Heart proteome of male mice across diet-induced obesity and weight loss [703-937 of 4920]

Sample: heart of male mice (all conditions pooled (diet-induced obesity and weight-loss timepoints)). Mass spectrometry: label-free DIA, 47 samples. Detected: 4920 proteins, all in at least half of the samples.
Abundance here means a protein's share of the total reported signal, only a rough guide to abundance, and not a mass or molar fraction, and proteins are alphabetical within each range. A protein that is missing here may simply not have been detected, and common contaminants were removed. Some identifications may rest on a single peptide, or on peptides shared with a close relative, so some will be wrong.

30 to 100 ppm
Abracl
Acot9
Acp6
Acsl6
Actr1a
Acy3
Adsl
Agk
Agpat3
Aimp1
Akr1a1
Akr1b7
Akr7a2
Alad
Aldoc
Anp32a
Anxa11
Anxa3
Apoa4
Apobec2
Arl6ip5
Arl8b
Asrgl1
Atp1b3
Bcap31
Bgn
Bzw2
C3
Camk2b
Camk2d
Cand2
Cap2
Cct6a
Cisd3
Clic4
Clip1
Cluh
Cmbl
Cmc1
Cndp2
Col15a1
Coq5
Cox7a2l
Cyb5a
Cyb5b
Dag1
Dars1
Ddx39b
Dhrs7c
Dnpep
Dync1h1
Dynll1
Dysf
Eif1b
Eif2s1
Emc10
Endog
Eprs1
Ethe1
Exo5
Ezr
Fbp2
Fech
Fxn
Gart
Gbe1
Gc
Gcdh
Gdi1
Ghitm
Gk
Glod4
Gmppb
Gnai2
Gnas
Gnb4
Gpd1l
Gpt
Gpx3
Gpx4
Gstm5
Gstz1
Haao
Hdhd2
Hkdc1
Hnrnpc
Hnrnpm
Hspb7
Iba57
Idh1
Isoc1
Kng1
Kyat3
L2hgdh
Lama4
Lamp1
Lmnb1
Lnpep
Lpin3
Lpl
Lta4h
Lum
Macroh2a1
Mapt
Me1
Me3
Mfn1
Micos13
Mtatp6
Mtch1
Mtx1
Myh10
Myh9
Myl9
Myo1c
Naa16
Nap1l4
Naxd
Ncl
Ndufaf2
Ndufaf3
Nfs1
Nfu1
Npepps
Nqo2
Nudt8
Odad2
Ola1
Osbpl1a
P01864 – Ig gamma-2A chain C region secreted form
Pa2g4
Pabpc1
Pafah1b1
Paics
Pc
Pcbp2
Pcmt1
Pdlim1
Pdpr
Perm1
Pgls
Phpt1
Plpbp
Pm20d2
Ppa1
Ppib
Ppp1cb
Ppp1r12b
Prkar1a
Prkcb
Psma2
Psma4
Psma6
Psma7
Psmb1
Psmb4
Psmb5
Psmb6
Psmc3
Psmc5
Psmd3
Pygl
Rab14
Rab18
Rab2a
Rala
Ranbp2
Rasip1
Rhoa
Rnf123
Rpl10
Rpl11
Rpl13a
Rpl17
Rpl19
Rpl21
Rpl23
Rpl29
Rpl30
Rpl34
Rpl35a
Rpl38
Rps11
Rps20
Rps5
Rtn3
S100a10
S100a13
Septin7
Serbp1
Serpina1b
Serpina3k
Sgca
Sgcb
Sgcg
Sirt5
Slc4a1
Smpx
Speg
Sptb
Srsf3
Suox
Surf4
Syncrip
Synpo2l
Taco1
Tango2
Tcp1
Timm23
Timmdc1
Tln2
Tmem14c
Tmsb4x/Tmsb10
Tns2
Tpm4
Tpp1
Tpt1
Tsfm
Tst
Ttc38
Tuba8
Tubb2a
Txnl1
Txnrd2
Ube2d2
Ube2l3
Ube2m
Ube3b
Uchl3
Unc45b
Uqcc1
Usp14
Vapa
Vwa5a
Xirp1